# Mansc1 MANSC domain-containing protein 1, Mus musculus [Q9CR33]

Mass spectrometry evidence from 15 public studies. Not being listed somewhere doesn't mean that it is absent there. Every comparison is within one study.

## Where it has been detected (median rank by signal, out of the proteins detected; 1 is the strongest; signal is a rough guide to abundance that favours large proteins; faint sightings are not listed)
* cerebrospinal fluid  rank 1400 of 2200 (1 study)
* saliva  rank 1800 of 2700 (1 study)
* Paneth cells  rank 2800 of 4600 (1 study)
* Paneth cells (Mus musculus with Salmonella enterica)  rank 2900 of 4600 (1 study)
* colon epithelial cells  rank 3500 of 6200 (2 studies, 2300 to 4600)
* intestinal epithelial cells  rank 3900 of 7300 (1 study)
* colon epithelium (Mus musculus with Citrobacter rodentium)  rank 4100 of 6300 (1 study)
* colon  rank 5500 of 8800 (3 studies, 2400 to 5900)
* pancreas  rank 5500 of 7900 (1 study)

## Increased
* CRM12 C. rodentium-attached cells (6 dpi) vs uninfected [EpCAM+ colonic epithelial cells sorted from distal colon of C57BL/6 mice]: 1.4-fold (n=3)
* wild-type Citrobacter rodentium infection vs uninfected [intestinal epithelial cells isolated from the colon of mice]: 1.4-fold (n=2)
* 4 weeks vs 1 week of age [spleen of C57BL/6J mice]: 1.7-fold (n=10)
* female vs male, in aged mice [tear fluid of C57BL/6 mice]: 2.5-fold (n=9)

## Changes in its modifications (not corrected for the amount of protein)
* S145 O-GalNAc glycosylation (Q9CR33): Galnt3 knockout vs wild type [submandibular gland of six-month-old female mice]: 2.4-fold higher (n=2)
* S145 O-GalNAc glycosylation (Q9CR33): Galnt3 knockout vs wild type [submandibular gland of six-month-old male mice]: 2.6-fold higher (n=2)
* S175 O-GalNAc glycosylation (Q9CR33): Galnt3 knockout vs wild type [submandibular gland of six-month-old female mice]: 2.9-fold lower (n=2)
* S175 O-GalNAc glycosylation (Q9CR33): Galnt3 knockout vs wild type [submandibular gland of six-month-old male mice]: 3-fold lower (n=2)
* T163 O-GalNAc glycosylation (Q9CR33): Galnt3 knockout vs wild type [submandibular gland of six-month-old female mice]: 7.9-fold lower (n=2)
* T163 O-GalNAc glycosylation (Q9CR33): Galnt3 knockout vs wild type [submandibular gland of six-month-old male mice]: 3.6-fold lower (n=2)
* T222 O-GalNAc glycosylation (Q9CR33): Galnt3 knockout vs wild type [submandibular gland of six-month-old female mice]: 2.2-fold lower (n=2)
* T222 O-GalNAc glycosylation (Q9CR33): Galnt3 knockout vs wild type [submandibular gland of six-month-old male mice]: 1.9-fold lower (n=2)
* T225 O-GalNAc glycosylation (Q9CR33): Galnt3 knockout vs wild type [submandibular gland of six-month-old male mice]: 1.4-fold lower (n=2)
* T226 O-GalNAc glycosylation (Q9CR33): Galnt3 knockout vs wild type [submandibular gland of six-month-old female mice]: 1.7-fold lower (n=2)
* T238 O-GalNAc glycosylation (Q9CR33): Galnt3 knockout vs wild type [submandibular gland of six-month-old male mice]: 5.4-fold higher (n=2)
* T262 O-GalNAc glycosylation (Q9CR33): Galnt3 knockout vs wild type [submandibular gland of six-month-old female mice]: 190-fold higher (n=2)
* T267 O-GalNAc glycosylation (Q9CR33): Galnt3 knockout vs wild type [submandibular gland of six-month-old female mice]: 1.4-fold lower (n=2)
* T267 O-GalNAc glycosylation (Q9CR33): Galnt3 knockout vs wild type [submandibular gland of six-month-old male mice]: 1.4-fold lower (n=2)
* T283 O-GalNAc glycosylation (Q9CR33): Galnt3 knockout vs wild type [submandibular gland of six-month-old male mice]: 1.4-fold higher (n=2)
* T308 O-GalNAc glycosylation (Q9CR33): Galnt3 knockout vs wild type [submandibular gland of six-month-old female mice]: 2-fold lower (n=2)
* T308 O-GalNAc glycosylation (Q9CR33): Galnt3 knockout vs wild type [submandibular gland of six-month-old male mice]: 2.4-fold higher (n=2)
* T337 O-GalNAc glycosylation (Q9CR33): Galnt3 knockout vs wild type [submandibular gland of six-month-old male mice]: 2-fold lower (n=2)